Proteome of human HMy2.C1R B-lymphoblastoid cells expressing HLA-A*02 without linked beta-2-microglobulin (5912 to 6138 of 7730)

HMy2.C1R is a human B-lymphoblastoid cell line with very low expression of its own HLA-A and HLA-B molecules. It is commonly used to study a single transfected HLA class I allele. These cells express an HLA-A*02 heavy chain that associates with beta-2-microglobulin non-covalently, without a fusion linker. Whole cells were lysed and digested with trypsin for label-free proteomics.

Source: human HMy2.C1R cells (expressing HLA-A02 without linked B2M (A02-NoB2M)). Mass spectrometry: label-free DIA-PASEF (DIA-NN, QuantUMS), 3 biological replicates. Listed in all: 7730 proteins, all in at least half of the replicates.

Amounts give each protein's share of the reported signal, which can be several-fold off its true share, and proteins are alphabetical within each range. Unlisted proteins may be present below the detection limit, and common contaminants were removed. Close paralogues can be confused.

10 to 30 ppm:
ABI2 (Abl interactor 2) [Q9NYB9]; ABTB1 (Ankyrin repeat and BTB/POZ domain-containing protein 1) [Q969K4]; ACP6 (Lysophosphatidic acid phosphatase type 6) [Q9NPH0]; AGPAT1 (1-acyl-sn-glycerol-3-phosphate acyltransferase alpha) [Q99943]; AGTPBP1 (Cytosolic carboxypeptidase 1) [Q9UPW5]; AGTRAP (Type-1 angiotensin II receptor-associated protein) [Q6RW13]; ALCAM (CD166 antigen) [Q13740]; ALKBH2 (DNA oxidative demethylase ALKBH2) [Q6NS38]; ALKBH7 (Alpha-ketoglutarate-dependent dioxygenase alkB homolog 7, mitochondrial) [Q9BT30]; ANGEL2 (Protein angel homolog 2) [Q5VTE6]; ANKFY1 (Rabankyrin-5) [Q9P2R3]; AP3M2 (AP-3 complex subunit mu-2) [P53677]; AP4M1 (AP-4 complex subunit mu-1) [O00189]; APAF1 (Apoptotic protease-activating factor 1) [O14727]; APLP2 (Amyloid beta precursor like protein 2) [Q06481]; ARNT (Aryl hydrocarbon receptor nuclear translocator) [P27540]; ASPHD2 (Aspartate beta-hydroxylase domain-containing protein 2) [Q6ICH7]; ASXL2 (Putative Polycomb group protein ASXL2) [Q76L83]; ATF2 (Cyclic AMP-dependent transcription factor ATF-2) [P15336].
ATG101 (Autophagy-related protein 101) [Q9BSB4]; ATG2B (Autophagy-related protein 2 homolog B) [Q96BY7]; ATRX (Transcriptional regulator ATRX) [P46100]; BARD1 (BRCA1-associated RING domain protein 1) [Q99728]; BBX (HMG box transcription factor BBX) [Q8WY36]; BICD1 (Protein bicaudal D homolog 1) [Q96G01]; BIRC2 (Baculoviral IAP repeat-containing protein 2) [Q13490]; BIRC5 (Baculoviral IAP repeat-containing protein 5) [O15392]; C16orf87 (UPF0547 protein C16orf87) [Q6PH81]; C6orf120 (UPF0669 protein C6orf120) [Q7Z4R8]; CABIN1 (Calcineurin-binding protein cabin-1) [Q9Y6J0]; CAMKMT (Calmodulin-lysine N-methyltransferase) [Q7Z624]; CARD19 (Caspase recruitment domain-containing protein 19) [Q96LW7]; CASK (Peripheral plasma membrane protein CASK) [O14936]; CBFA2T3 (Protein CBFA2T3) [O75081]; CBX2 (Chromobox protein homolog 2) [Q14781]; CCDC69 (Coiled-coil domain-containing protein 69) [A6NI79]; CDCA2 (Cell division cycle-associated protein 2) [Q69YH5]; CDCA8 (Borealin) [Q53HL2].
CDK5RAP1 (Mitochondrial tRNA methylthiotransferase CDK5RAP1) [Q96SZ6]; CENPB (Major centromere autoantigen B) [P07199]; CENPU (Centromere protein U) [Q71F23]; CEP152 (Centrosomal protein of 152 kDa) [O94986]; CFAP97 (Cilia- and flagella-associated protein 97) [Q9P2B7]; CHKB (Choline/ethanolamine kinase) [Q9Y259]; CHST11 (Carbohydrate sulfotransferase 11) [Q9NPF2]; CHURC1 (Protein Churchill) [Q8WUH1]; CKAP2 (Cytoskeleton-associated protein 2) [Q8WWK9]; CNPY4 (Protein canopy homolog 4) [Q8N129]; CNST (Consortin) [Q6PJW8]; CPNE2 (Copine-2) [Q96FN4]; CXXC1 (CXXC-type zinc finger protein 1) [Q9P0U4]; DEPDC5 (GATOR1 complex protein DEPDC5) [O75140]; DHX58 (ATP-dependent RNA helicase DHX58) [Q96C10]; DIS3L (DIS3-like exonuclease 1) [Q8TF46]; DNAAF2 (Protein kintoun) [Q9NVR5]; DTX2 (Probable E3 ubiquitin-protein ligase DTX2) [Q86UW9]; DUSP11 (RNA/RNP complex-1-interacting phosphatase) [O75319].
ELK1 (ETS domain-containing protein Elk-1) [P19419]; EP400P1 (Putative EP400-like protein) [Q6ZTU2]; FBXW9 (F-box/WD repeat-containing protein 9) [Q5XUX1]; FLVCR1 (Choline/ethanolamine transporter FLVCR1) [Q9Y5Y0]; FOXP1 (Forkhead box protein P1) [Q9H334]; FURIN (Furin) [P09958]; GBP5 (Guanylate-binding protein 5) [Q96PP8]; GIMAP4 (GTPase IMAP family member 4) [Q9NUV9]; GPATCH1 (G patch domain-containing protein 1) [Q9BRR8]; GSTM4 (Glutathione S-transferase Mu 4) [Q03013]; GTPBP2 (GTP-binding protein 2) [Q9BX10]; GUCY1B1 (Guanylate cyclase soluble subunit beta-1) [Q02153]; GUF1 (Translation factor GUF1, mitochondrial) [Q8N442]; H1-10 (Histone H1.10) [Q92522]; HEATR6 (HEAT repeat-containing protein 6) [Q6AI08]; HERPUD1 (Homocysteine-responsive endoplasmic reticulum-resident ubiquitin-like domain member 1 protein) [Q15011]; HMG20B (SWI/SNF-related matrix-associated actin-dependent regulator of chromatin subfamily E member 1-related) [Q9P0W2]; HOXB4 (Homeobox protein Hox-B4) [P17483]; HPS1 (BLOC-3 complex member HPS1) [Q92902].
IFT70A (Intraflagellar transport protein 70A) [Q86WT1]; ITGA5 (Integrin alpha-5) [P08648]; ITGB1BP1 (Integrin beta-1-binding protein 1) [O14713]; IVNS1ABP (Influenza virus NS1A-binding protein) [Q9Y6Y0]; JUN (Transcription factor Jun) [P05412]; KCTD9 (BTB/POZ domain-containing protein KCTD9) [Q7L273]; KDM5B (Lysine-specific demethylase 5B) [Q9UGL1]; KIAA0319L (Dyslexia-associated protein KIAA0319-like protein) [Q8IZA0]; KLHL11 (Kelch-like protein 11) [Q9NVR0]; KLHL7 (Kelch-like protein 7) [Q8IXQ5]; L3MBTL3 (Lethal(3)malignant brain tumor-like protein 3) [Q96JM7]; LDLRAP1 (Low density lipoprotein receptor adapter protein 1) [Q5SW96]; LIAS (Lipoyl synthase, mitochondrial) [O43766]; LIG4 (DNA ligase 4) [P49917]; LIN54 (Protein lin-54 homolog) [Q6MZP7]; LIN9 (Protein lin-9 homolog) [Q5TKA1]; LRRC42 (Leucine-rich repeat-containing protein 42) [Q9Y546]; LYSMD3 (LysM and putative peptidoglycan-binding domain-containing protein 3) [Q7Z3D4]; MAP2K5 (Dual specificity mitogen-activated protein kinase kinase 5) [Q13163].
MAP3K2 (Mitogen-activated protein kinase kinase kinase 2) [Q9Y2U5]; MAP3K5 (Mitogen-activated protein kinase kinase kinase 5) [Q99683]; MAP3K8 (Mitogen-activated protein kinase kinase kinase 8) [P41279]; MAP4K4 (Mitogen-activated protein kinase kinase kinase kinase 4) [O95819]; MAP7D3 (MAP7 domain-containing protein 3) [Q8IWC1]; MAPKAP1 (Target of rapamycin complex 2 subunit MAPKAP1) [Q9BPZ7]; MARK1 (Serine/threonine-protein kinase MARK1) [Q9P0L2]; MCEE (Methylmalonyl-CoA epimerase, mitochondrial) [Q96PE7]; MED21 (Mediator of RNA polymerase II transcription subunit 21) [Q13503]; METTL15 (12S rRNA N(4)-cytidine methyltransferase METTL15) [A6NJ78]; METTL17 (Ribosome assembly protein METTL17, mitochondrial) [Q9H7H0]; MGA (MAX gene-associated protein) [Q8IWI9]; MGAT2 (Alpha-1,6-mannosyl-glycoprotein 2-beta-N-acetylglucosaminyltransferase) [Q10469]; MGRN1 (E3 ubiquitin-protein ligase MGRN1) [O60291]; MINK1 (Misshapen-like kinase 1) [Q8N4C8]; MLLT10 (Protein AF-10) [P55197]; MOB2 (MOB kinase activator 2) [Q70IA6]; MRM2 (rRNA methyltransferase 2, mitochondrial) [Q9UI43]; MTCL2 (Microtubule cross-linking factor 2) [O94964].
MTFR1L (Mitochondrial fission regulator 1-like) [Q9H019]; MTMR2 (Phosphatidylinositol-3,5-bisphosphate 3-phosphatase MTMR2) [Q13614]; MTNAP1 (Mitochondrial nucleoid-associated protein 1) [Q9BSJ5]; NAA30 (N-alpha-acetyltransferase 30) [Q147X3]; NAA80 (N-alpha-acetyltransferase 80) [Q93015]; NAGLU (Alpha-N-acetylglucosaminidase) [P54802]; NAPB (Beta-soluble NSF attachment protein) [Q9H115]; NARF (Nuclear prelamin A recognition factor) [Q9UHQ1]; NCOA6 (Nuclear receptor coactivator 6) [Q14686]; NDRG1 (Protein NDRG1) [Q92597]; NEU3 (Sialidase-3) [Q9UQ49]; NF1 (Neurofibromin) [P21359]; NOA1 (Nitric oxide-associated protein 1) [Q8NC60]; NOL3 (Nucleolar protein 3) [O60936]; NR2C1 (Nuclear receptor subfamily 2 group C member 1) [P13056]; NSMAF (Protein FAN) [Q92636]; NSRP1 (Nuclear speckle splicing regulatory protein 1) [Q9H0G5]; OSBPL6 (Oxysterol-binding protein-related protein 6) [Q9BZF3]; OXLD1 (Oxidoreductase-like domain-containing protein 1) [Q5BKU9].
PDSS2 (All trans-polyprenyl-diphosphate synthase PDSS2) [Q86YH6]; PIAS1 (E3 SUMO-protein ligase PIAS1) [O75925]; PIK3CB (Phosphatidylinositol 4,5-bisphosphate 3-kinase catalytic subunit beta isoform) [P42338]; PLA2G6 (85/88 kDa calcium-independent phospholipase A2) [O60733]; PLEKHG4 (Puratrophin-1) [Q58EX7]; POLK (DNA polymerase kappa) [Q9UBT6]; POLR1H (DNA-directed RNA polymerase I subunit RPA12) [Q9P1U0]; POLR2F (DNA-directed RNA polymerases I, II, and III subunit RPABC2) [P61218]; POLR3H (DNA-directed RNA polymerase III subunit RPC8) [Q9Y535]; POP5 (Ribonuclease P/MRP protein subunit POP5) [Q969H6]; POT1 (Protection of telomeres protein 1) [Q9NUX5]; PPP2R2D (Serine/threonine-protein phosphatase 2A 55 kDa regulatory subunit B delta isoform) [Q66LE6]; PPTC7 (Protein phosphatase PTC7 homolog) [Q8NI37]; PRDM15 (PR domain zinc finger protein 15) [P57071]; PROSER1 (Proline and serine-rich protein 1) [Q86XN7]; PTCD2 (Pentatricopeptide repeat-containing protein 2, mitochondrial) [Q8WV60]; PTGS1 (Prostaglandin G/H synthase 1) [P23219]; PTPRS (Receptor-type tyrosine-protein phosphatase S) [Q13332]; PTS (6-pyruvoyl tetrahydrobiopterin synthase) [Q03393].
RAB12 (Ras-related protein Rab-12) [Q6IQ22]; RAB34 (Ras-related protein Rab-34) [Q9BZG1]; RALGAPA1 (Ral GTPase-activating protein subunit alpha-1) [Q6GYQ0]; RBMXL1 (RNA binding motif protein, X-linked-like-1) [Q96E39]; RC3H1 (Roquin-1) [Q5TC82]; RCAN1 (Calcipressin-1) [P53805]; RDH10 (Retinol dehydrogenase 10) [Q8IZV5]; REEP4 (Receptor expression-enhancing protein 4) [Q9H6H4]; RFK (Riboflavin kinase) [Q969G6]; RFX3 (Transcription factor RFX3) [P48380]; RNF169 (E3 ubiquitin-protein ligase RNF169) [Q8NCN4]; RNF170 (E3 ubiquitin-protein ligase RNF170) [Q96K19]; RNF220 (E3 ubiquitin-protein ligase RNF220) [Q5VTB9]; RNF7 (RING-box protein 2) [Q9UBF6]; RNPEPL1 (Aminopeptidase RNPEPL1) [Q9HAU8]; RPAP2 (Putative RNA polymerase II subunit B1 CTD phosphatase RPAP2) [Q8IXW5]; RRAGD (Ras-related GTP-binding protein D) [Q9NQL2]; SCD (Stearoyl-CoA desaturase) [O00767]; SENP2 (Sentrin-specific protease 2) [Q9HC62].
SENP5 (Sentrin-specific protease 5) [Q96HI0]; SGPP1 (Sphingosine-1-phosphate phosphatase 1) [Q9BX95]; SIN3B (Paired amphipathic helix protein Sin3b) [O75182]; SKA2 (Spindle and kinetochore-associated protein 2) [Q8WVK7]; SLC25A46 (Mitochondrial outer membrane protein SLC25A46) [Q96AG3]; SLC30A6 (Zinc transporter 6) [Q6NXT4]; SLC33A1 (Acetyl-coenzyme A transporter 1) [O00400]; SLC66A2 (Solute carrier family 66 member 2) [Q8N2U9]; SMDT1 (Essential MCU regulator, mitochondrial) [Q9H4I9]; SOS1 (Son of sevenless homolog 1) [Q07889]; SP2 (Transcription factor Sp2) [Q02086]; SPA17 (Sperm surface protein Sp17) [Q15506]; SPTY2D1 (Protein SPT2 homolog) [Q68D10]; SREK1IP1 (Protein SREK1IP1) [Q8N9Q2]; STN1 (CST complex subunit STN1) [Q9H668]; SZT2 (KICSTOR complex protein SZT2) [Q5T011]; TANGO2 (Transport and Golgi organization protein 2 homolog) [Q6ICL3]; TARS3 (Threonine--tRNA ligase 2, cytoplasmic) [A2RTX5]; TAX1BP3 (Tax1-binding protein 3) [O14907].
TEAD4 (Transcriptional enhancer factor TEF-3) [Q15561]; TIMM22 (Mitochondrial import inner membrane translocase subunit Tim22) [Q9Y584]; TIMM9 (Mitochondrial import inner membrane translocase subunit Tim9) [Q9Y5J7]; TM7SF3 (Transmembrane 7 superfamily member 3) [Q9NS93]; TMEM115 (Transmembrane protein 115) [Q12893]; TMEM131L (Transmembrane protein 131-like) [A2VDJ0]; TMEM208 (Transmembrane protein 208) [Q9BTX3]; TNK2 (Activated CDC42 kinase 1) [Q07912]; TOP3A (DNA topoisomerase 3-alpha) [Q13472]; TOPBP1 (DNA topoisomerase 2-binding protein 1) [Q92547]; TRAF5 (TNF receptor-associated factor 5) [O00463]; TRMT10A (tRNA methyltransferase 10 homolog A) [Q8TBZ6]; TTC33 (Tetratricopeptide repeat protein 33) [Q6PID6]; TTC9 (Tetratricopeptide repeat protein 9A) [Q92623]; TYK2 (Non-receptor tyrosine-protein kinase TYK2) [P29597]; UBIAD1 (UbiA prenyltransferase domain-containing protein 1) [Q9Y5Z9]; UCK1 (Uridine-cytidine kinase 1) [Q9HA47]; UQCC3 (Ubiquinol-cytochrome-c reductase complex assembly factor 3) [Q6UW78]; USP42 (Ubiquitin carboxyl-terminal hydrolase 42) [Q9H9J4].
UXS1 (UDP-glucuronic acid decarboxylase 1) [Q8NBZ7]; VEZT (Vezatin) [Q9HBM0]; VPS13D (Intermembrane lipid transfer protein VPS13D) [Q5THJ4]; VPS72 (Vacuolar protein sorting-associated protein 72 homolog) [Q15906]; VWA5A (von Willebrand factor A domain-containing protein 5A) [O00534]; WDR45 (WD repeat domain phosphoinositide-interacting protein 4) [Q9Y484]; XRCC3 (DNA repair protein XRCC3) [O43542]; YES1 (Tyrosine-protein kinase Yes) [P07947]; ZC3H12A (Endoribonuclease ZC3H12A) [Q5D1E8]; ZCCHC7 (Zinc finger CCHC domain-containing protein 7) [Q8N3Z6]; ZDHHC13 (Palmitoyltransferase ZDHHC13) [Q8IUH4]; ZFP64 (Zinc finger protein 64) [Q9NTW7]; ZFYVE27 (Protrudin) [Q5T4F4]; ZNF316 (Zinc finger protein 316) [A6NFI3]; ZNF644 (Zinc finger protein 644) [Q9H582]; ZNFX1 (NFX1-type zinc finger-containing protein 1) [Q9P2E3]; ZYG11B (Protein zyg-11 homolog B) [Q9C0D3]; ZZEF1 (Zinc finger ZZ-type and EF-hand domain-containing protein 1) [O43149].